**Fubp1, Far upstream element-binding protein 1 in Cricetulus griseus [A0A098KXA8]**

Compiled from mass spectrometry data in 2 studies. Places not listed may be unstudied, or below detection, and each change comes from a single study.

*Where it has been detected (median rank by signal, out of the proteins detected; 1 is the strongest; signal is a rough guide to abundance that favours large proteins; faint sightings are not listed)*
• CHO cells  rank 280 of 1100 (1 study)
• CHO-K1 cells  rank 530 of 910 (1 study)

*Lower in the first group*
• CHO-K1 cells from 2 L bioreactor fed-batch cultivations | day 7 vs day 3 of fed-batch cultivation | 2.2× (n=3)